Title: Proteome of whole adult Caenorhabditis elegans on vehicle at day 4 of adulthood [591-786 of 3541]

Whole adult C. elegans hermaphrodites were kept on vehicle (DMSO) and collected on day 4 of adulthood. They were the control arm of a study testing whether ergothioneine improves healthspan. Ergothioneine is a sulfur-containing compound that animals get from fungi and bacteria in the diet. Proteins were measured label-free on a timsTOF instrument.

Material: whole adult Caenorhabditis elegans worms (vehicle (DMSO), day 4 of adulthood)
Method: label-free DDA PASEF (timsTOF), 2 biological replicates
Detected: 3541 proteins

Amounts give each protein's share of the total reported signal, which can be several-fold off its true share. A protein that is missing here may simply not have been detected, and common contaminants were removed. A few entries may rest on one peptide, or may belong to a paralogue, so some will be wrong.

ATP synthase F(0) complex subunit B1, mitochondrial (asb-1) [Q20053]: 300 ppm; RNA helicase (vbh-1) [Q95XY1]: 300 ppm; Lysozyme-like protein 1 (lys-1) [O62415]: 300 ppm; Protein arginine N-methyltransferase 1 (prmt-1) [Q9U2X0]: 300 ppm; Importin subunit alpha-3 (ima-3) [Q19969]: 300 ppm; Aminopeptidase (anp-1) [Q1HB04]: 300 ppm; Probable medium-chain specific acyl-CoA dehydrogenase 10, mitochondrial (acdh-10) [Q22347]: 300 ppm; Transthyretin-like family protein (ttr-41) [Q86NH9]: 300 ppm; 26S proteasome regulatory subunit 8 (rpt-6) [Q9XTT9]: 300 ppm; acylaminoacyl-peptidase (dpf-5) [Q9TYX1]: 300 ppm; Saposin B-type domain-containing protein (spp-10) [Q4JFH6]: 300 ppm; Huntington interacting protein related 1 (hipr-1) [Q02328]: 300 ppm; UDP-glucuronosyltransferase (ugt-62) [Q21603]: 300 ppm; Transthyretin-like family protein (ttr-59) [H2KYJ2]: 300 ppm; WD_REPEATS_REGION domain-containing protein (CELE_Y111B2A.12) [E0R7L2]: 300 ppm; Dimethylglycine dehydrogenase, mitochondrial (CELE_Y37E3.17) [A0A486WV52]: 300 ppm; Probable 26S proteasome regulatory subunit 10B (rpt-4) [O17071]: 300 ppm; Lysosome-Related Organelle protein (lro-1) [Q23179]: 300 ppm; C-type lectin domain-containing protein (clec-146) [O18202]: 300 ppm; Profilin-2 (pfn-2) [Q20025]: 300 ppm; Calsequestrin (csq-1) [Q20203]: 300 ppm; Proliferating cell nuclear antigen (pcn-1) [O02115]: 300 ppm; Isocitrate dehydrogenase [NAD] subunit, mitochondrial (idhg-1) [Q20049]: 290 ppm; Protein sleepless (C15H9.9) [Q18032]: 290 ppm; Probable V-type proton ATPase subunit H 2 (vha-15) [Q22494]: 290 ppm.
Myosin regulatory light chain 1 (mlc-1) [P19625]: 290 ppm; Uncharacterized protein (oxy-5) [A7DT45]: 290 ppm; Methionine aminopeptidase 2 (map-2) [H1UBK1]: 290 ppm; Probable ATP-citrate synthase (acly-1) [P53585]: 290 ppm; Fungal lipase-type domain-containing protein (CELE_T21H3.1) [H2KZV5]: 290 ppm; Ubiquitin carboxyl-terminal hydrolase 14 (usp-14) [Q17361]: 290 ppm; Delta(12) fatty acid desaturase fat-2 (fat-2) [G5EGA5]: 290 ppm; Probable 26S proteasome regulatory subunit 4 (rpt-2) [O16368]: 290 ppm; Peptidyl-prolyl cis-trans isomerase 1 (cyn-1) [P52009]: 290 ppm; Glutathione S-transferase omega (C02D5.4) [D7SFI3]: 290 ppm; Transcriptional activator plp-1 (plp-1) [Q94230]: 290 ppm; Cysteine-rich protein 1 (mlp-1) [H2KZV8]: 290 ppm; G domain-containing protein (C18B2.5) [H2KYV3]: 290 ppm; P-granule-associated protein deps-1 (deps-1) [Q9N303]: 280 ppm; Aspartic protease 3 (asp-3) [P55956]: 280 ppm; glutathione transferase (gst-27) [Q9NAB3]: 280 ppm; Complex I-B14.7 (nduf-11) [Q17512]: 280 ppm; Methylcrotonoyl-CoA carboxylase subunit alpha, mitochondrial (mccc-1) [O45430]: 280 ppm; Asparagine--tRNA ligase, cytoplasmic (nars-1) [Q19722]: 280 ppm; Hydroxysteroid dehydrogenase-like protein 2 (dhs-6) [Q09979]: 280 ppm; rRNA biogenesis protein RRP5 (let-716) [Q18038]: 280 ppm; Aspartyl aminopeptidase (dnpp-1) [Q19087]: 280 ppm; RNA-binding protein rnp-4 (rnp-4) [Q21832]: 280 ppm; Eukaryotic translation initiation factor 3 subunit D (eif-3.D) [P30642]: 280 ppm; Ribosome-binding protein 1 (tcc-1) [Q9GRZ9]: 280 ppm.
Phosphatidylethanolamine-binding protein homolog F40A3.3 (F40A3.3) [O16264]: 280 ppm; LAMP family protein lmp-1 (lmp-1) [Q11117]: 280 ppm; NADH dehydrogenase [ubiquinone] 1 alpha subcomplex subunit 8 (ndua-8) [Q9BL03]: 280 ppm; Peptidase A1 domain-containing protein (asp-13) [Q22972]: 280 ppm; Skp1-related protein (skr-3) [G5EE67]: 280 ppm; Lon protease homolog, mitochondrial (lonp-1) [O44952]: 270 ppm; Tryptophan--tRNA ligase, cytoplasmic (wars-1) [G5EDY2]: 270 ppm; Alcohol dehydrogenase class-3 (adh-5) [Q17335]: 270 ppm; Glutathione peroxidase 2 (gpx-2) [O62327]: 270 ppm; CSD domain-containing protein (cey-1) [O62213]: 270 ppm; Histone deacetylase domain-containing protein (hda-5) [Q8I4I9]: 270 ppm; Putative cystathionine gamma-lyase 2 (cth-2) [P55216]: 270 ppm; MIF4G domain-containing protein (CELE_Y43F8B.1) [D9PTN8]: 270 ppm; Dolichyl-diphosphooligosaccharide--protein glycosyltransferase 48 kDa subunit (ostb-1) [P45971]: 270 ppm; Proteasome subunit pbs-5 (pbs-5) [Q9XUV0]: 270 ppm; C-type LECtin (hrg-11.3) [G5ECR0]: 270 ppm; Isovaleryl-CoA dehydrogenase, mitochondrial (ivd-1) [G5EEH6]: 270 ppm; Probable sodium/potassium-transporting ATPase subunit beta-3 (nkb-3) [Q9XUY5]: 270 ppm; Valine--tRNA ligase (glp-4) [Q9U1Q4]: 270 ppm; Translational repressor ifet-1 (ifet-1) [Q20898]: 270 ppm; Dynactin subunit 1 (dnc-1) [Q23542]: 260 ppm; Chondroitin proteoglycan 1 (cpg-1) [Q17802]: 260 ppm; Cytochrome c oxidase subunit 4 (CELE_F36A2.7) [P90860]: 260 ppm; Phosphatidylethanolamine-binding protein (CELE_Y69E1A.5) [Q9XW37]: 260 ppm; Mitochondrial import inner membrane translocase subunit tim-13 (tin-13) [O45319]: 260 ppm.
ATPase family AAA domain-containing protein 3 (atad-3) [Q20748]: 260 ppm; Transthyretin-like protein 16 (ttr-16) [P55955]: 260 ppm; RRM domain-containing protein (cfim-2) [C1P629]: 260 ppm; Small ubiquitin-related modifier (smo-1) [P55853]: 260 ppm; Protein Skeletor (CELE_F20D1.3) [Q93535]: 260 ppm; Periplasmic protein (CELE_E04F6.9) [Q19064]: 260 ppm; Tubulin alpha chain (tba-4) [G5EDD4]: 260 ppm; Endoplasmin homolog (enpl-1) [Q22235]: 260 ppm; VWFA domain-containing protein (vwa-8) [Q19346]: 260 ppm; Methylmalonyl-CoA epimerase, mitochondrial (mce-1) [G5EEG4]: 250 ppm; Probable 26S proteasome complex subunit dss-1 (dss-1) [Q95Y72]: 250 ppm; Uncharacterized protein T28D9.1 (T28D9.1) [Q10020]: 250 ppm; Delta(3),Delta(2)-enoyl-CoA isomerase (ech-4) [Q09603]: 250 ppm; Lipid droplet localized protein (ldp-1) [Q9GZE9]: 250 ppm; Dolichyl-diphosphooligosaccharide--protein glycosyltransferase subunit 1 (ribo-1) [Q9GZH4]: 250 ppm; Xaa-Pro dipeptidase (CELE_K12C11.1) [O44995]: 250 ppm; FIP (Fungus-Induced Protein) Related (CELE_ZK813.3) [Q23604]: 250 ppm; Piwi domain-containing protein (csr-1) [H2KZD5]: 250 ppm; 5'-AMP-activated protein kinase catalytic subunit alpha-2 (aak-2) [Q95ZQ4]: 250 ppm; Putative metalloproteinase inhibitor tag-225 (tag-225) [Q21265]: 250 ppm; Aminomethyltransferase (gcst-1) [Q22968]: 250 ppm; Glyceraldehyde-3-phosphate dehydrogenase 1 (gpd-1) [P04970]: 250 ppm; UBX domain-containing protein 3 (ubxn-3) [H2L056]: 250 ppm; Probable isocitrate dehydrogenase [NAD] subunit beta, mitochondrial (idhb-1) [Q93353]: 250 ppm; Moesin/ezrin/radixin homolog 1 (erm-1) [G5EES2]: 250 ppm.
Acetyl-CoA hydrolase (CELE_ZK1320.9) [Q09657]: 250 ppm; Elongator complex protein 1 (elpc-1) [Q9N595]: 250 ppm; Phosphoacetylglucosamine mutase (pgm-3) [Q19680]: 250 ppm; Mitochondrial cytochrome c oxidase subunit VIc/VIIs domain-containing protein (cox-6c) [O76367]: 250 ppm; Major sperm protein (vpr-1) [O44782]: 250 ppm; 26S proteasome non-ATPase regulatory subunit 13 (rpn-9) [Q22253]: 250 ppm; CUB-like domain-containing protein (mbug-1) [G5EC22]: 250 ppm; TIL domain-containing protein (C25E10.8) [Q18157]: 250 ppm; Tyramine beta-hydroxylase (tbh-1) [A0A0K3ATC0]: 250 ppm; Cathepsin B-like cysteine proteinase 4 (cpr-4) [P43508]: 240 ppm; Bifunctional L-3-cyanoalanine synthase/cysteine synthase (cysl-2) [O45679]: 240 ppm; TOG domain-containing protein (gcn-1) [B3CJ34]: 240 ppm; Phosphoglucomutase-2 (pgm-2) [O45934]: 240 ppm; Rho-associated protein kinase let-502 (let-502) [P92199]: 240 ppm; Copine family protein 2 (cpna-2) [Q09221]: 240 ppm; CCHC-type domain-containing protein (egc-2) [Q18244]: 240 ppm; D-2-hydroxyglutarate dehydrogenase, mitochondrial (dhgd-1) [G5EE46]: 240 ppm; Galectin (CELE_W04B5.3) [Q9UA61]: 240 ppm; UDP-glucose 6-dehydrogenase (sqv-4) [Q19905]: 240 ppm; Reticulocalbin-3 (calu-1) [G5EBH7]: 240 ppm; Probable prefoldin subunit 5 (pfd-5) [Q21993]: 240 ppm; Proteasome subunit beta type-1 (pbs-6) [P34286]: 240 ppm; Calpain clp-1 (clp-1) [P34308]: 240 ppm; Probable UDP-N-acetylglucosamine pyrophosphorylase (C36A4.4) [Q18493]: 240 ppm; Succinate--CoA ligase [GDP-forming] subunit beta, mitochondrial (sucg-1) [P53589]: 240 ppm.
Translocon Sec61/SecY plug domain-containing protein (sec-61.a) [O18239]: 240 ppm; 26S proteasome regulatory subunit 7 (rpt-1) [Q18787]: 240 ppm; Candidate secreted effector protein (y62h9a.3) [Q9XWT5]: 240 ppm; fumarate reductase (NADH) (CELE_F48E8.3) [Q09567]: 240 ppm; SWI/SNF chromatin remodeling complex core catalytic subunit swsn-4 (swsn-4) [G5EF53]: 240 ppm; Glucosidase 2 subunit beta (CELE_ZK1307.8) [G5EC87]: 240 ppm; Piwi domain-containing protein (ppw-1) [Q86NJ8]: 230 ppm; Peroxidase skpo-1 (skpo-1) [Q20616]: 230 ppm; Uncharacterized helicase C28H8.3 (C28H8.3) [Q09475]: 230 ppm; Adenine phosphoribosyltransferase (aprt-1) [P91455]: 230 ppm; Bifunctional purine biosynthesis protein ATIC (atic-1) [Q95QQ4]: 230 ppm; Sodium/potassium-transporting ATPase subunit beta-1 (nkb-1) [Q93235]: 230 ppm; Acetyl-CoA carboxylase (pod-2) [Q9GZI3]: 230 ppm; Microtubule End Binding Protein (ebp-1) [Q9GRZ1]: 230 ppm; Nesprin-1 (vab-10) [G5EEC4]: 230 ppm; threonine--tRNA ligase (tars-1) [Q86D21]: 230 ppm; Peptidase A1 domain-containing protein (asp-2) [Q86NE0]: 230 ppm; Charged multivesicular body protein 4b (vps-32.1) [Q18886]: 230 ppm; proline--tRNA ligase (pars-1) [Q22620]: 230 ppm; Zygote defective protein 12 (zyg-12) [Q23529]: 230 ppm; Apoptosis-linked gene 2-interacting protein X 1 (alx-1) [P34552]: 230 ppm; UDP-glucose 4-epimerase (gale-1) [Q564Q1]: 230 ppm; Mitochondrial import inner membrane translocase subunit Tim8 (ddp-1) [Q9N408]: 230 ppm; Probable glutathione S-transferase gst-36 (gst-36) [Q09607]: 230 ppm; Transthyretin-like family protein (ttr-6) [O17345]: 220 ppm.
Histone H3.3 type 2 (his-72) [Q9U281]: 220 ppm; Eukaryotic translation initiation factor 3 subunit G (eif-3.G) [Q19706]: 220 ppm; Cysteine--tRNA ligase, cytoplasmic (cars-1) [A0A061ACL3]: 220 ppm; Uncharacterized protein (CELE_W01F3.2) [O62390]: 220 ppm; UDP-glucuronosyltransferase (ugt-22) [Q9U3Q6]: 220 ppm; ribose-phosphate diphosphokinase (prps-1) [Q6AHR3]: 220 ppm; adenosine deaminase (adah-1) [H2KYI5]: 220 ppm; CLE-1C protein (cle-1) [G5EDQ4]: 220 ppm; Putative H/ACA ribonucleoprotein complex subunit 2-like protein (Y48A6B.3) [Q9XXD4]: 220 ppm; Thymosin beta (tth-1) [O17389]: 220 ppm; Isochorismatase domain-containing protein 1 (marb-1) [Q20062]: 220 ppm; CaDmium Responsive (cdr-6) [G5EET3]: 220 ppm; Dynein light chain 1, cytoplasmic (dlc-1) [Q22799]: 220 ppm; Homogentisate 1,2-dioxygenase (hgo-1) [Q9Y041]: 220 ppm; Aspartate--tRNA ligase, cytoplasmic (dars-1) [Q03577]: 220 ppm; Long-chain-fatty-acid--CoA ligase (acs-5) [Q9XWD1]: 220 ppm; Non-specific lipid-transfer protein-like 1 (nlt-1) [Q23655]: 220 ppm; NADH dehydrogenase [ubiquinone] 1 subunit C2 (nduc-2) [Q9BL33]: 220 ppm; Nuclear Pore complex Protein (npp-9) [Q21021]: 220 ppm; Iron-binding zinc finger CDGSH type domain-containing protein (cisd-1) [Q5FC71]: 220 ppm; DUF1513 domain-containing protein (CELE_K09E2.3) [Q21392]: 210 ppm; Isoleucine--tRNA ligase, cytoplasmic (iars-1) [Q21926]: 210 ppm; 4-coumarate--CoA ligase (acs-14) [Q19339]: 210 ppm; Fatty Acid CoA Synthetase family (acs-11) [Q20264]: 210 ppm; Eukaryotic translation initiation factor 6 (eif-6) [O62106]: 210 ppm.
Putative ATP synthase subunit f, mitochondrial (R53.4) [Q22021]: 210 ppm; Neuropeptide-like peptides nlp-40 (nlp-40) [Q9N4D8]: 210 ppm; 10-formyltetrahydrofolate dehydrogenase (alh-3) [G5ECV9]: 210 ppm; Skp1-related protein (skr-1) [G5ECU1]: 210 ppm; COP9/Signalosome and eIF3 complex-shared subunit 1 (cif-1) [Q94261]: 210 ppm; Uncharacterized protein F13E6.1 (F13E6.1) [P55326]: 210 ppm; Probable NADH dehydrogenase [ubiquinone] iron-sulfur protein 7, mitochondrial (nduf-7) [Q94360]: 210 ppm; Prefoldin subunit 2 (pfd-2) [Q9N5M2]: 210 ppm; Carboxylesterase type B domain-containing protein (cest-25) [Q9BL43]: 210 ppm; TransThyretin-Related family domain (ttr-24) [Q9XXR4]: 210 ppm; Uncharacterized protein ZK1307.1 (ZK1307.1) [Q09359]: 210 ppm; Eukaryotic translation initiation factor 3 subunit L (eif-3.L) [Q95QW0]: 210 ppm; Cytidine deaminase (cdd-2) [Q20628]: 210 ppm; DeHydrogenases, Short chain (CELE_F20G2.2) [Q93545]: 210 ppm; Eukaryotic translation initiation factor 2 subunit 2 (eif-2beta) [Q21230]: 210 ppm; AAA+ ATPase domain-containing protein (C10G11.8) [P91025]: 210 ppm; Eukaryotic translation initiation factor 5A-1 (iff-1) [P34563]: 210 ppm; Insulin-degrading enzyme (CELE_F44E7.4) [Q8IA89]: 210 ppm; Intermediate filament protein ifa-2 (mua-6) [O02365]: 210 ppm; D-lactate dehydrogenase (cytochrome) (CELE_F32D8.12) [Q7JLJ0]: 210 ppm; Saposin B-type domain-containing protein (spp-23) [Q6AW11]: 210 ppm.